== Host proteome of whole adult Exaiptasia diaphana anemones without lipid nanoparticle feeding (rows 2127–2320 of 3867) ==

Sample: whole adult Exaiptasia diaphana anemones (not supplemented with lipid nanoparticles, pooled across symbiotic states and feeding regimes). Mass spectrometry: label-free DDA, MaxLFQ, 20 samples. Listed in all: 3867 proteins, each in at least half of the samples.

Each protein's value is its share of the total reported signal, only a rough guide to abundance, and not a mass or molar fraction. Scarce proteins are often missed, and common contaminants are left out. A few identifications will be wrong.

KXJ19788.1 (hypothetical protein AC249_AIPGENE12101): 42 ppm; KXJ22407.1 (Structural maintenance of chromosomes protein 1A): 42 ppm; KXJ21223.1 (Pre-mRNA-processing-splicing factor 8): 42 ppm; KXJ23779.1 (NEDD8 protein): 41 ppm; KXJ12208.1 (Malignant T-cell-amplified sequence 1-B): 41 ppm; KXJ16609.1 (Otoancorin): 41 ppm; KXJ21164.1 (putative ATP-dependent RNA helicase DDX46): 41 ppm; KXJ23006.1 (Heme-binding protein 2): 41 ppm; KXJ17983.1 (Zinc finger CCCH domain-containing protein 10): 41 ppm; KXJ15077.1 (hypothetical protein AC249_AIPGENE648): 41 ppm; KXJ22872.1 (Plexin-A4): 41 ppm; KXJ18111.1 (hypothetical protein AC249_AIPGENE14528): 41 ppm; KXJ12201.1 (Arfaptin-1): 41 ppm; KXJ11890.1 (Betaine--homocysteine S-methyltransferase 1): 41 ppm; KXJ25924.1 (Fibropellin-1): 41 ppm; KXJ24856.1 (Collagen alpha-5(VI) chain): 41 ppm; KXJ23065.1 (Poly(ADP-ribose) glycohydrolase ARH3): 41 ppm; KXJ27025.1 (Calumenin-B): 41 ppm; KXJ08270.1 (Pre-mRNA-processing factor 40-like B): 41 ppm; KXJ19608.1 (Tubulin gamma-1 chain): 41 ppm; KXJ24225.1 (Engulfment and cell motility protein 1): 41 ppm; KXJ14757.1 (UMP-CMP kinase): 41 ppm; KXJ18293.1 (ADP-ribose pyrophosphatase, mitochondrial): 41 ppm; KXJ09915.1 (Ran GTPase-activating protein 1): 41 ppm.
KXJ14613.1 (Hexokinase-2): 40 ppm; KXJ25138.1 (Importin subunit alpha-4): 40 ppm; KXJ28046.1 (AP-2 complex subunit sigma): 40 ppm; KXJ10544.1 (Calcineurin subunit B type 1): 40 ppm; KXJ29895.1 (Golgi-associated plant pathogenesis-related protein 1): 40 ppm; KXJ28327.1 (LIM and SH3 domain protein 1): 40 ppm; KXJ28013.1 (Tetratricopeptide repeat protein 25): 40 ppm; KXJ18963.1 (Thioredoxin domain-containing protein 12): 40 ppm; KXJ29052.1 (Transmembrane protein 14C): 40 ppm; KXJ17023.1 (Smoothelin): 40 ppm; KXJ09781.1 (Methylcrotonoyl-CoA carboxylase beta chain, mitochondrial): 40 ppm; KXJ08224.1 (hypothetical protein AC249_AIPGENE27578): 40 ppm; KXJ20024.1 (hypothetical protein AC249_AIPGENE17902): 40 ppm; KXJ21664.1 (BTB/POZ domain-containing protein KCTD5): 40 ppm; KXJ22686.1 (hypothetical protein AC249_AIPGENE10859): 40 ppm; KXJ21405.1 (Lipoxygenase-likey domain-containing protein 1): 40 ppm; KXJ23108.1 (STE20-like serine/threonine-protein kinase): 40 ppm; KXJ07981.1 (Galectin-3-binding protein): 40 ppm; KXJ28039.1 (Hemicentin-1): 40 ppm; KXJ27480.1 (Histone deacetylase complex subunit SAP18): 40 ppm; KXJ29977.1 (Pleckstrin-likey domain-containing family B member 2): 40 ppm; KXJ12973.1 (Mitochondrial enolase superfamily member 1): 40 ppm; KXJ24130.1 (Endothelin-converting enzyme 2): 40 ppm; KXJ12820.1 (Apolipophorin): 40 ppm.
KXJ29540.1 (hypothetical protein AC249_AIPGENE18453): 40 ppm; KXJ15405.1 (Collagen alpha-6(VI) chain): 40 ppm; KXJ28206.1 (Retrovirus-related Pol polyprotein from transposon 17.6): 40 ppm; KXJ23686.1 (Mitochondrial Rho GTPase 1-A): 39 ppm; KXJ29642.1 (hypothetical protein AC249_AIPGENE18514): 39 ppm; KXJ27136.1 (Nucleolar protein 58): 39 ppm; KXJ22820.1 (Eukaryotic translation initiation factor 1A): 39 ppm; KXJ12665.1 (Pre-mRNA-splicing factor SPF27): 39 ppm; KXJ30153.1 (hypothetical protein AC249_AIPGENE13092): 39 ppm; KXJ07920.1 (Endoplasmic reticulum metallopeptidase 1): 39 ppm; KXJ26119.1 (Utrophin): 39 ppm; KXJ28164.1 (Plasma kallikrein): 39 ppm; KXJ19697.1 (Sushi, von Willebrand factor type A, EGF and pentraxin domain-containing protein 1): 39 ppm; KXJ23907.1 (Cytoplasmic FMR1-interacting protein 2): 39 ppm; KXJ29487.1 (hypothetical protein AC249_AIPGENE27013): 39 ppm; KXJ18711.1 (FK506-binding protein 15): 39 ppm; KXJ22292.1 (hypothetical protein AC249_AIPGENE21110): 39 ppm; KXJ12265.1 (Mannosyl-oligosaccharide 1,2-alpha-mannosidase IA): 39 ppm; KXJ28041.1 (Coatomer subunit zeta-1): 39 ppm; KXJ15123.1 (Neogenin): 39 ppm; KXJ16543.1 (hypothetical protein AC249_AIPGENE27180): 39 ppm; KXJ14329.1 (Riboflavin kinase): 39 ppm; KXJ19311.1 (PC3-like endoprotease variant B): 39 ppm; KXJ14912.1 (Betaine--homocysteine S-methyltransferase 1): 39 ppm.
KXJ22911.1 (Vesicular glutamate transporter 1): 39 ppm; KXJ22779.1 (ADP-ribosylation factor-binding protein GGA3): 39 ppm; KXJ13398.1 (StAR-related lipid transfer protein 9): 38 ppm; KXJ12334.1 (Protein XRP2): 38 ppm; KXJ21994.1 (Zinc metalloproteinase nas-30): 38 ppm; KXJ30208.1 (U6 snRNA-associated Sm-like protein LSm8): 38 ppm; KXJ19802.1 (Tumor protein p63-regulated gene 1-like protein): 38 ppm; KXJ14220.1 (Sulfotransferase 1C2A): 38 ppm; KXJ26153.1 (Transient receptor potential cation channel subfamily A member 1-like): 38 ppm; KXJ18016.1 (Septin-4): 38 ppm; KXJ19244.1 (Glucosidase 2 subunit beta): 38 ppm; KXJ23855.1 (Transmembrane emp24 domain-containing protein 7): 38 ppm; KXJ18684.1 (EGF domain-specific O-linked N-acetylglucosamine transferase): 38 ppm; KXJ12216.1 (Alpha-mannosidase 2C1): 38 ppm; KXJ14793.1 (hypothetical protein AC249_AIPGENE24455): 38 ppm; KXJ12682.1 (hypothetical protein AC249_AIPGENE23201): 38 ppm; KXJ21035.1 (N(4)-(Beta-N-acetylglucosaminyl)-L-asparaginase): 38 ppm; KXJ25413.1 (putative oxidoreductase): 38 ppm; KXJ25803.1 (Plasma membrane calcium-transporting ATPase 4): 38 ppm; KXJ22909.1 (Alanine aminotransferase 2): 38 ppm; KXJ25747.1 (NAD(P)H azoreductase): 38 ppm; KXJ17279.1 (Serine/threonine-protein kinase 25): 38 ppm; KXJ24388.1 (Serine/threonine-protein phosphatase 6 regulatory ankyrin repeat subunit C): 37 ppm; KXJ29953.1 (Splicing factor 3B subunit 2): 37 ppm.
KXJ27544.1 (CAD protein): 37 ppm; KXJ09362.1 (hypothetical protein AC249_AIPGENE23618): 37 ppm; KXJ14394.1 (Translocation protein SEC63-like): 37 ppm; KXJ14855.1 (Gamma-glutamyltranspeptidase): 37 ppm; KXJ27160.1 (Mitochondrial import receptor subunit TOM22-like): 37 ppm; KXJ19863.1 (hypothetical protein AC249_AIPGENE19722): 37 ppm; KXJ22431.1 (hypothetical protein AC249_AIPGENE27401): 37 ppm; KXJ11496.1 (Protein farnesyltransferase subunit beta): 37 ppm; KXJ09061.1 (Squamous cell carcinoma antigen recognized by T-cells 3): 37 ppm; KXJ28136.1 (Insulin-degrading enzyme): 37 ppm; KXJ23764.1 (Pre-mRNA-splicing regulator WTAP): 37 ppm; KXJ17586.1 (Protein kinase C and casein kinase substrate in neurons protein 2): 37 ppm; KXJ17729.1 (hypothetical protein AC249_AIPGENE12031): 37 ppm; KXJ20386.1 (Retinol dehydrogenase 8): 37 ppm; KXJ10877.1 (Tubulin alpha-1C chain): 37 ppm; KXJ12251.1 (putative carboxypeptidase PM20D1.2): 37 ppm; KXJ29134.1 (Guanine nucleotide-binding protein G(q) subunit alpha): 37 ppm; KXJ27853.1 (Protein unc-119-like B): 37 ppm; KXJ24504.1 (Fibulin-2): 37 ppm; KXJ14299.1 (AP-2 complex subunit mu): 37 ppm; KXJ27798.1 (EH domain-containing protein 2): 37 ppm; KXJ07577.1 (L-2-hydroxyglutarate dehydrogenase, mitochondrial): 37 ppm; KXJ16541.1 (Solute carrier family 23 member 2): 37 ppm; KXJ22672.1 (Vacuolar protein sorting-associated protein 45): 37 ppm.
KXJ18504.1 (Dehydrogenase/reductase SDR family member 4): 37 ppm; KXJ23741.1 (Importin subunit alpha-7): 37 ppm; KXJ15746.1 (Pleckstrin-likey domain-containing family A member 2): 37 ppm; KXJ13135.1 (Collagen alpha-3(VI) chain): 36 ppm; KXJ27492.1 (D-arabinono-1,4-lactone oxidase): 36 ppm; KXJ30127.1 (cAMP-dependent protein kinase type II regulatory subunit): 36 ppm; KXJ09381.1 (Protein-L-isoaspartate(D-aspartate) O-methyltransferase): 36 ppm; KXJ24157.1 (Voltage-dependent calcium channel subunit alpha-2/delta-3): 36 ppm; KXJ17974.1 (Transcriptional enhancer factor TEF-1): 36 ppm; KXJ18812.1 (Discoidin domain-containing receptor 2): 36 ppm; KXJ25147.1 (Platelet-activating factor acetylhydrolase IB subunit gamma): 36 ppm; KXJ29767.1 (hypothetical protein AC249_AIPGENE20848): 36 ppm; KXJ16260.1 (Traf2 and NCK-interacting protein kinase): 36 ppm; KXJ14865.1 (Activator of 90 kDa heat shock protein ATPase-like 1): 36 ppm; KXJ05404.1 (Echinoderm microtubule-associated protein-like 6, partial): 36 ppm; KXJ25934.1 (hypothetical protein AC249_AIPGENE13004): 36 ppm; KXJ08685.1 (hypothetical protein AC249_AIPGENE7694): 36 ppm; KXJ24431.1 (putative oxidoreductase YrbE): 36 ppm; KXJ15224.1 (V-type proton ATPase subunit H): 36 ppm; KXJ15053.1 (Retinoic acid receptor RXR-gamma-A): 36 ppm; KXJ09745.1 (Nucleolysin TIAR): 36 ppm; KXJ19193.1 (Tolloid-like protein 1): 36 ppm; KXJ08672.1 (Transcription factor RFX3): 36 ppm; KXJ11796.1 (Endothelin-converting enzyme 1): 36 ppm.
KXJ14694.1 (hypothetical protein AC249_AIPGENE4240): 36 ppm; KXJ14863.1 (hypothetical protein AC249_AIPGENE9490): 36 ppm; KXJ28297.1 (Splicing factor 3B subunit 1): 35 ppm; KXJ20479.1 (E3 ubiquitin-protein ligase RNF213): 35 ppm; KXJ22067.1 (Cleavage and polyadenylation specificity factor subunit 5): 35 ppm; KXJ25653.1 (Gamma-aminobutyric acid receptor subunit epsilon): 35 ppm; KXJ27459.1 (hypothetical protein AC249_AIPGENE2690): 35 ppm; KXJ23402.1 (Protein CREG2): 35 ppm; KXJ29788.1 (Nodal modulator 1): 35 ppm; KXJ06413.1 (putative aldolase class 2 protein CC-1201): 35 ppm; KXJ17400.1 (D-threo-3-hydroxyaspartate dehydratase): 35 ppm; KXJ24664.1 (hypothetical protein AC249_AIPGENE24795): 35 ppm; KXJ11859.1 (Organic cation transporter protein): 35 ppm; KXJ10176.1 (Golgi phosphoprotein 3): 35 ppm; KXJ22403.1 (5-hydroxyisourate hydrolase): 35 ppm; KXJ22690.1 (Secretory carrier-associated membrane protein 2): 35 ppm; KXJ20547.1 (Long-chain-fatty-acid--CoA ligase 1): 35 ppm; KXJ17240.1 (NADH-cytochrome b5 reductase 3): 35 ppm; KXJ25873.1 (Protein transport protein Sec24B): 35 ppm; KXJ15062.1 (hypothetical protein AC249_AIPGENE671): 35 ppm; KXJ28319.1 (Enkurin): 35 ppm; KXJ25901.1 (High affinity cAMP-specific and IBMX-insensitive 3',5'-cyclic phosphodiesterase 8B): 35 ppm; KXJ18188.1 (CAP-Gly domain-containing linker protein 2): 35 ppm; KXJ24176.1 (Coronin-7): 35 ppm.
KXJ17948.1 (Kynureninase): 35 ppm; KXJ09110.1 (Coadhesin): 35 ppm; KXJ11396.1 (hypothetical protein AC249_AIPGENE8042): 35 ppm; KXJ18904.1 (Signal recognition particle subunit SRP72): 35 ppm; KXJ25484.1 (Sulfotransferase 1 family member D1, partial): 35 ppm; KXJ25962.1 (LIM and senescent cell antigen-like-containing domain protein 1): 35 ppm; KXJ22205.1 (Arachidonate 5-lipoxygenase): 34 ppm; KXJ20409.1 (N-acetylneuraminate lyase): 34 ppm; KXJ22535.1 (Prolyl 4-hydroxylase subunit alpha-1): 34 ppm; KXJ07328.1 (Guanylate-binding protein 3): 34 ppm; KXJ26322.1 (hypothetical protein AC249_AIPGENE321): 34 ppm; KXJ26621.1 (Eukaryotic peptide chain release factor GTP-binding subunit ERF3B): 34 ppm; KXJ28378.1 (Mucin-6): 34 ppm; KXJ25217.1 (putative N-acetyltransferase san): 34 ppm; KXJ12554.1 (Tolloid-like protein 2): 34 ppm; KXJ25504.1 (hypothetical protein AC249_AIPGENE14324): 34 ppm; KXJ24312.1 (AFG3-like protein 2): 34 ppm; KXJ14265.1 (Endothelin-converting enzyme 1): 34 ppm; KXJ21850.1 (Developmentally-regulated GTP-binding protein 1): 34 ppm; KXJ29592.1 (Guanine nucleotide exchange factor VAV3): 34 ppm; KXJ24732.1 (putative fructokinase): 34 ppm; KXJ18408.1 (Dedicator of cytokinesis protein 2): 34 ppm; KXJ13572.1 (Zinc metalloproteinase nas-15): 34 ppm; KXJ10182.1 (Dual specificity mitogen-activated protein kinase kinase 2): 34 ppm.
KXJ21609.1 (Protein-glutamine gamma-glutamyltransferase K): 34 ppm; KXJ25284.1 (Kinesin-like protein KIF28P): 34 ppm.